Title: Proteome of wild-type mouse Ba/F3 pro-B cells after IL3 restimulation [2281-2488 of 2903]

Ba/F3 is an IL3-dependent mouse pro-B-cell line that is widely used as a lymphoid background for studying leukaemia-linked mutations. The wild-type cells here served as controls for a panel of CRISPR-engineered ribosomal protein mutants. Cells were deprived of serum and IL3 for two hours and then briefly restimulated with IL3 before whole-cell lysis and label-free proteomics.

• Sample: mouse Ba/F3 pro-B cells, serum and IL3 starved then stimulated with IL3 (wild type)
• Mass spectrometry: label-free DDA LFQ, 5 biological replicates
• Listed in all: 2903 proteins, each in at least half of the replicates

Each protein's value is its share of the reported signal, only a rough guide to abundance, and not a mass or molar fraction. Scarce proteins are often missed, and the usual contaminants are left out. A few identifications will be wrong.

RtcA (RNA 3'-terminal phosphate cyclase): 29 ppm; Nit1 (Deaminated glutathione amidase): 29 ppm; Cdk2 (Cyclin-dependent kinase 2): 29 ppm; Trmt10c (tRNA methyltransferase 10 homolog C): 29 ppm, seen in 4 of 5; Dctn3 (Dynactin subunit 3): 29 ppm, seen in 4 of 5; Tollip (Toll-interacting protein): 29 ppm; Ptges2 (Prostaglandin E synthase 2): 29 ppm, seen in 4 of 5; Paip1 (Polyadenylate-binding protein-interacting protein 1): 28 ppm; Wtap (Pre-mRNA-splicing regulator WTAP): 28 ppm; Ncf4 (Neutrophil cytosol factor 4): 28 ppm, seen in 4 of 5; Actr1b (Beta-centractin): 28 ppm, seen in 4 of 5; Mrpl13 (Large ribosomal subunit protein uL13m): 28 ppm; Sec63 (Translocation protein SEC63 homolog): 28 ppm; Rida (2-iminobutanoate/2-iminopropanoate deaminase): 28 ppm, seen in 4 of 5; Strbp (Spermatid perinuclear RNA-binding protein): 28 ppm; Phax (Phosphorylated adapter RNA export protein): 28 ppm; Clybl (Citramalyl-CoA lyase, mitochondrial): 28 ppm, seen in 4 of 5; Pgm3 (Phosphoacetylglucosamine mutase): 28 ppm; Tpx2 (Targeting protein for Xklp2): 28 ppm; Arrb2 (Beta-arrestin-2): 28 ppm, seen in 4 of 5; Pxn (Paxillin): 28 ppm; Ltv1 (Protein LTV1 homolog): 28 ppm, seen in 4 of 5; Gstz1 (Maleylacetoacetate isomerase): 28 ppm; Dnajb6 (DnaJ homolog subfamily B member 6): 28 ppm; Ist1 (IST1 homolog): 28 ppm.
Mical1 ([F-actin]-monooxygenase MICAL1): 28 ppm; Atxn3 (Ataxin-3): 28 ppm; Tmem214 (Transmembrane protein 214): 28 ppm, seen in 4 of 5; Lamtor2 (Ragulator complex protein LAMTOR2): 28 ppm; Gpx1 (Glutathione peroxidase 1): 28 ppm, seen in 3 of 5; Cc2d1b (Coiled-coil and C2 domain-containing protein 1B): 28 ppm, seen in 4 of 5; Rab8b (Ras-related protein Rab-8B): 28 ppm; Rbm34 (RNA-binding protein 34): 28 ppm; Dimt1 (Dimethyladenosine transferase): 28 ppm; Ccdc124 (Coiled-coil domain-containing protein 124): 27 ppm; Ptpn2 (Tyrosine-protein phosphatase non-receptor type 2): 27 ppm; Dhrs1 (Dehydrogenase/reductase SDR family member 1): 27 ppm; Sdhaf2 (Succinate dehydrogenase assembly factor 2, mitochondrial): 27 ppm, seen in 4 of 5; Diablo (Diablo IAP-binding mitochondrial protein): 27 ppm; Sfr1 (Swi5-dependent recombination DNA repair protein 1 homolog): 27 ppm; Nol9 (Polynucleotide 5'-hydroxyl-kinase NOL9): 27 ppm, seen in 4 of 5; Prkca (Protein kinase C alpha type): 27 ppm; Atrx (Transcriptional regulator ATRX): 27 ppm; Spcs3 (Signal peptidase complex subunit 3): 27 ppm, seen in 3 of 5; Rassf2 (Ras association domain-containing protein 2): 27 ppm, seen in 4 of 5; Inf2 (Inverted formin-2): 27 ppm; Nfkb1 (Nuclear factor NF-kappa-B p105 subunit): 27 ppm, seen in 4 of 5; Dhx37 (DEAH (Asp-Glu-Ala-His) box polypeptide 37): 27 ppm; Unc119b (Protein unc-119 homolog B): 27 ppm; Grk2 (Beta-adrenergic receptor kinase 1): 27 ppm.
Cdk11b (Cyclin-dependent kinase 11B): 27 ppm; Sacm1l (Phosphatidylinositol-3-phosphatase SAC1): 27 ppm, seen in 4 of 5; Sp1 (Transcription factor Sp1): 27 ppm; Txnl4a (Thioredoxin-like protein 4A): 27 ppm; Ints14 (Integrator complex subunit 14): 27 ppm; Fam111a (Serine protease FAM111A): 27 ppm; Cmtm7 (CKLF-like MARVEL transmembrane domain-containing protein 7): 27 ppm, seen in 4 of 5; Agk (Acylglycerol kinase, mitochondrial): 27 ppm, seen in 3 of 5; Lig3 (DNA ligase 3): 27 ppm, seen in 4 of 5; Zwint (Outer kinetochore KNL1 complex subunit ZWINT): 27 ppm, seen in 4 of 5; Pik3cg (Phosphatidylinositol 4,5-bisphosphate 3-kinase catalytic subunit gamma isoform): 27 ppm, seen in 4 of 5; Brk1 (Protein BRICK1): 27 ppm; Rap2c (Ras-related protein Rap-2c): 27 ppm, seen in 4 of 5; Exosc1 (Exosome complex component CSL4): 26 ppm; Anapc4 (Anaphase-promoting complex subunit 4): 26 ppm; Nanp (N-acylneuraminate-9-phosphatase): 26 ppm, seen in 4 of 5; Slx9 (Ribosome biogenesis protein SLX9 homolog): 26 ppm; Chtop (Chromatin target of PRMT1 protein): 26 ppm, seen in 3 of 5; Pik3cd (Phosphatidylinositol 4,5-bisphosphate 3-kinase catalytic subunit delta isoform): 26 ppm; Zng1 (Zinc-regulated GTPase metalloprotein activator 1): 26 ppm, seen in 3 of 5; Pon3 (Serum paraoxonase/lactonase 3): 26 ppm; Pum1 (Pumilio homolog 1): 26 ppm; Mrps7 (Small ribosomal subunit protein uS7m): 26 ppm; Ldah (Lipid droplet-associated hydrolase): 26 ppm; Rdh11 (Retinol dehydrogenase 11): 26 ppm.
Fadd (FAS-associated death domain protein): 26 ppm, seen in 4 of 5; Snx27 (Sorting nexin-27): 26 ppm; Ezh2 (Histone-lysine N-methyltransferase EZH2): 26 ppm, seen in 4 of 5; Emc3 (ER membrane protein complex subunit 3): 26 ppm, seen in 4 of 5; Vamp7 (Vesicle-associated membrane protein 7): 26 ppm; Rheb (GTP-binding protein Rheb): 26 ppm; Helb (DNA helicase B): 26 ppm, seen in 4 of 5; Qrich1 (Transcriptional regulator QRICH1): 26 ppm, seen in 4 of 5; Ogfod1 (Prolyl 3-hydroxylase OGFOD1): 26 ppm; Incenp (Inner centromere protein): 26 ppm; Gss (Glutathione synthetase): 26 ppm; Osbpl8 (Oxysterol-binding protein-related protein 8): 26 ppm; Nfu1 (NFU1 iron-sulfur cluster scaffold homolog, mitochondrial): 26 ppm, seen in 4 of 5; Gpn1 (GPN-loop GTPase 1): 26 ppm; Wasf2 (Actin-binding protein WASF2): 26 ppm; Atp1a3 (Sodium/potassium-transporting ATPase subunit alpha-3): 26 ppm; Ints11 (Integrator complex subunit 11): 26 ppm; Arfgap1 (ADP-ribosylation factor GTPase-activating protein 1): 26 ppm; Yy1 (Transcriptional repressor protein YY1): 26 ppm; Smad2/Smad3 (Mothers against decapentaplegic homolog 2): 26 ppm, seen in 4 of 5; Ddx31 (ATP-dependent DNA helicase DDX31): 25 ppm, seen in 4 of 5; Cd2bp2 (CD2 antigen cytoplasmic tail-binding protein 2): 25 ppm; Mpp1 (55 kDa erythrocyte membrane protein): 25 ppm; Rnf2 (E3 ubiquitin-protein ligase RING2): 25 ppm, seen in 4 of 5; Galnt1 (Polypeptide N-acetylgalactosaminyltransferase 1): 25 ppm.
Aamp (Angio-associated migratory cell protein): 25 ppm; Rbm38/Rbm24 (RNA-binding protein 38): 25 ppm, seen in 4 of 5; Gltp (Glycolipid transfer protein): 25 ppm; Lasp1 (LIM and SH3 domain protein 1): 25 ppm; Ppme1 (Protein phosphatase methylesterase 1): 25 ppm; Slc38a2 (Sodium-coupled neutral amino acid symporter 2): 25 ppm, seen in 4 of 5; Slc4a1ap (Solute carrier family 4 (anion exchanger), member 1, adaptor protein): 25 ppm, seen in 4 of 5; Isy1 (Pre-mRNA-splicing factor ISY1 homolog): 25 ppm; Galnt7 (N-acetylgalactosaminyltransferase 7): 25 ppm, seen in 4 of 5; Brd4 (Bromodomain-containing protein 4): 25 ppm; Fundc2 (FUN14 domain-containing protein 2): 25 ppm; Ube2g1 (Ubiquitin-conjugating enzyme E2 G1): 25 ppm; Ankrd44 (Serine/threonine-protein phosphatase 6 regulatory ankyrin repeat subunit B): 25 ppm, seen in 4 of 5; Paox (Peroxisomal N(1)-acetyl-spermine/spermidine oxidase): 25 ppm; Mob4 (MOB-like protein phocein): 25 ppm; Mark2 (Serine/threonine-protein kinase MARK2): 25 ppm; Thg1l (Probable tRNA(His) guanylyltransferase): 25 ppm; Alg2 (Alpha-1,3/1,6-mannosyltransferase ALG2): 25 ppm; Ak6 (Adenylate kinase isoenzyme 6): 25 ppm, seen in 3 of 5; Fxr2 (RNA-binding protein FXR2): 25 ppm; Itm2b (Integral membrane protein 2B): 25 ppm; Mbd2 (Methyl-CpG-binding domain protein 2): 24 ppm; Acbd3 (Golgi resident protein GCP60): 24 ppm; Hddc2 (5'-deoxynucleotidase HDDC2): 24 ppm; Ap3d1 (AP-3 complex subunit delta-1): 24 ppm.
Mrps6 (Small ribosomal subunit protein bS6m): 24 ppm, seen in 3 of 5; Ythdf1 (YTH domain-containing family protein 1): 24 ppm, seen in 4 of 5; Arhgef6 (Rho guanine nucleotide exchange factor 6): 24 ppm; Dcp1a (mRNA-decapping enzyme 1A): 24 ppm; Nek9 (Serine/threonine-protein kinase Nek9): 24 ppm; Pex19 (Peroxisomal biogenesis factor 19): 24 ppm, seen in 3 of 5; Pfkm (ATP-dependent 6-phosphofructokinase, muscle type): 24 ppm, seen in 4 of 5; Tmx2 (Thioredoxin-related transmembrane protein 2): 24 ppm; Rab5a (Ras-related protein Rab-5A): 24 ppm, seen in 4 of 5; Dlgap5 (Disks large-associated protein 5): 24 ppm, seen in 4 of 5; Tmco1 (Calcium load-activated calcium channel): 24 ppm, seen in 3 of 5; Hdgfl2 (Hepatoma-derived growth factor-related protein 2): 24 ppm; Psmd10 (26S proteasome non-ATPase regulatory subunit 10): 24 ppm, seen in 4 of 5; Ubxn7 (UBX domain-containing protein 7): 24 ppm; Crk (Adapter molecule crk): 24 ppm; Taf10 (Transcription initiation factor TFIID subunit 10): 24 ppm, seen in 4 of 5; Mlh1 (DNA mismatch repair protein Mlh1): 24 ppm, seen in 4 of 5; Riok1 (Serine/threonine-protein kinase RIO1): 24 ppm; Dph6 (Diphthine--ammonia ligase): 24 ppm, seen in 4 of 5; Mettl3 (N(6)-adenosine-methyltransferase catalytic subunit METTL3): 24 ppm; Dctpp1 (dCTP pyrophosphatase 1): 24 ppm; Rala (Ras-related protein Ral-A): 24 ppm; Lrch4 (Leucine-rich repeat and calponin homology domain-containing protein 4): 24 ppm; Strn (Striatin): 24 ppm; Ndufaf2 (NADH dehydrogenase [ubiquinone] 1 alpha subcomplex assembly factor 2): 24 ppm.
Dnmt3a (DNA (cytosine-5)-methyltransferase 3A): 24 ppm, seen in 4 of 5; Nif3l1 (NIF3-like protein 1): 24 ppm; Appl1 (DCC-interacting protein 13-alpha): 23 ppm, seen in 4 of 5; Mrpl50 (Large ribosomal subunit protein mL50): 23 ppm; Pcid2 (PCI domain-containing protein 2): 23 ppm, seen in 4 of 5; Knop1 (Lysine-rich nucleolar protein 1): 23 ppm, seen in 4 of 5; Ap3m1 (AP-3 complex subunit mu-1): 23 ppm; Polr1e (DNA-directed RNA polymerase I subunit RPA49): 23 ppm; Akr1b10 (aldose reductase): 23 ppm; Ndufa13 (NADH dehydrogenase [ubiquinone] 1 alpha subcomplex subunit 13): 23 ppm, seen in 3 of 5; Ciao1 (Probable cytosolic iron-sulfur protein assembly protein CIAO1): 23 ppm, seen in 3 of 5; Dusp3 (Dual specificity protein phosphatase 3): 23 ppm, seen in 4 of 5; Cltb (Clathrin light chain B): 23 ppm; Cdc26 (Anaphase-promoting complex subunit CDC26): 23 ppm, seen in 4 of 5; Uhrf2 (E3 ubiquitin-protein ligase UHRF2): 23 ppm; Thoc7 (THO complex subunit 7 homolog): 23 ppm; Naglu (Alpha-N-acetylglucosaminidase): 23 ppm; Uba5 (Ubiquitin-like modifier-activating enzyme 5): 23 ppm, seen in 3 of 5; Atp5f1e (ATP synthase F(1) complex subunit epsilon, mitochondrial): 23 ppm, seen in 4 of 5; Scaf11 (SR-related CTD-associated factor 11): 23 ppm; Mrps25 (Small ribosomal subunit protein mS25): 23 ppm, seen in 4 of 5; Plcb3 (1-phosphatidylinositol 4,5-bisphosphate phosphodiesterase beta-3): 23 ppm, seen in 4 of 5; Ftsj1 (tRNA (cytidine(32)/guanosine(34)-2'-O)-methyltransferase): 23 ppm, seen in 4 of 5; Timm22 (Mitochondrial import inner membrane translocase subunit Tim22): 23 ppm; Pafah2 (Platelet-activating factor acetylhydrolase 2, cytoplasmic): 23 ppm.
Cnot10 (CCR4-NOT transcription complex subunit 10): 23 ppm, seen in 4 of 5; Fntb (Protein farnesyltransferase subunit beta): 23 ppm; Luc7l (Putative RNA-binding protein Luc7-like 1): 23 ppm; Reps1 (RalBP1-associated Eps domain-containing protein 1): 23 ppm, seen in 4 of 5; Commd1 (COMM domain-containing protein 1): 23 ppm; Polr1f (DNA-directed RNA polymerase I subunit RPA43): 23 ppm, seen in 4 of 5; Tbl1xr1 (F-box-like/WD repeat-containing protein TBL1XR1): 23 ppm; Atxn2 (Ataxin-2): 23 ppm; Wipi2 (WD repeat domain phosphoinositide-interacting protein 2): 23 ppm, seen in 4 of 5; Nfyc (Nuclear transcription factor Y subunit gamma): 22 ppm; Mapk12 (Mitogen-activated protein kinase 12): 22 ppm; Dtd2 (D-aminoacyl-tRNA deacylase 2): 22 ppm, seen in 4 of 5; Naa40 (N-alpha-acetyltransferase 40): 22 ppm, seen in 3 of 5; Bcap31 (B-cell receptor-associated protein 31): 22 ppm; Nrbp1 (Nuclear receptor-binding protein): 22 ppm, seen in 4 of 5; Acsl3 (Fatty acid CoA ligase Acsl3): 22 ppm; Rbbp6 (E3 ubiquitin-protein ligase RBBP6): 22 ppm; Hnrnph3 (Heterogeneous nuclear ribonucleoprotein H3): 22 ppm, seen in 4 of 5; Tor1aip1 (Torsin-1A-interacting protein 1): 22 ppm, seen in 4 of 5; Ppm1b (Protein phosphatase 1B): 22 ppm; Slc1a4 (Neutral amino acid transporter A): 22 ppm, seen in 4 of 5; Riox1 (Ribosomal oxygenase 1): 22 ppm; Dido1 (Death-inducer obliterator 1): 22 ppm; Fam50a (Protein FAM50A): 22 ppm, seen in 4 of 5; Parp2 (Poly [ADP-ribose] polymerase 2): 22 ppm.
Mrpl9 (Large ribosomal subunit protein bL9m): 22 ppm, seen in 4 of 5; Nipsnap2 (Protein NipSnap homolog 2): 22 ppm, seen in 4 of 5; Wdr33 (pre-mRNA 3' end processing protein WDR33): 22 ppm; Lhpp (Phospholysine phosphohistidine inorganic pyrophosphate phosphatase): 22 ppm, seen in 4 of 5; Mrps18b (Small ribosomal subunit protein mS40): 22 ppm, seen in 4 of 5; Tex10 (Testis-expressed protein 10): 22 ppm; Ahctf1 (Protein ELYS): 22 ppm; Cdc27 (Cell division cycle protein 27 homolog): 22 ppm, seen in 4 of 5.